## Tubulin alpha-3 chain (mec-12), Caenorhabditis elegans

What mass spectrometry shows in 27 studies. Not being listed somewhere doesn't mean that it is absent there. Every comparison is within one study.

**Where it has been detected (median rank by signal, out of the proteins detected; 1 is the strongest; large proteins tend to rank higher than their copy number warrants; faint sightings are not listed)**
- whole worm — rank 130 of 1400 (1 study)
- whole body (Caenorhabditis elegans with Salmonella enterica) — rank 160 of 320 (1 study)
- dauer larva — rank 640 of 3100 (1 study)
- whole body — rank 960 of 5100 (7 studies, 180 to 2200)
- intestine — rank 720 of 2100 (1 study)
- L4 larva — rank 1000 of 3800 (2 studies, 900 to 1100)
- larva — rank 1000 of 3300 (1 study)
- whole animal — rank 1500 of 4300 (5 studies, 250 to 2100)
- whole organism — rank 1700 of 4100 (6 studies, 800 to 2600)
- young adult — rank 2000 of 5200 (2 studies, 800 to 3100)
- gonad — rank 1400 of 2500 (1 study)
- adult worm — rank 1300 of 2100 (1 study)

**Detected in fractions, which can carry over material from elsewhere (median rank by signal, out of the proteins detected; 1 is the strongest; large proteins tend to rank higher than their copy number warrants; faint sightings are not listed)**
- whole-animal lysate, soluble fraction — rank 470 of 4000 (1 study)
- whole-animal lysate, insoluble fraction — rank 390 of 2700 (1 study)
- whole animal, insoluble fraction — rank 970 of 3900 (1 study)

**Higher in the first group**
- single whole adult Caenorhabditis elegans worms | adult day 10 vs adult day 1 | 1.7× (n=10)
- single whole adult Caenorhabditis elegans worms | adult day 5 vs adult day 1 | 1.5× (n=11)
- single whole aged Caenorhabditis elegans worms | mobility class C vs mobility class A | 2.5× (n=10)
- single whole aged Caenorhabditis elegans worms | mobility class C vs mobility class B | 2× (n=10)
- insoluble fraction of lysate from non-synchronized hsp-17 deletion Caenorhabditis elegans heated at 37 °C | added Sip1 vs no added chaperone | 2.3× (n=4)
- whole adult C. elegans worms | day 15 vs day 1 of adulthood, wild type | 1.5× (n=4)
- whole 4-day-old adult Caenorhabditis elegans EG1285 unc-47p::GFP GABAergic reporter worms | 200 µg/mL silica nanoparticles vs water mock control | 1.7× (n=6)

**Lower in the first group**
- soluble fraction of lysate from non-synchronized hsp-17 deletion Caenorhabditis elegans heated at 37 °C | added Sip1 vs no added chaperone | 1.7× (n=4)

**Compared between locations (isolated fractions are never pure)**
- Caenorhabditis elegans | gonad vs intestine, single-worm tissue | 5.1× lower (n=6)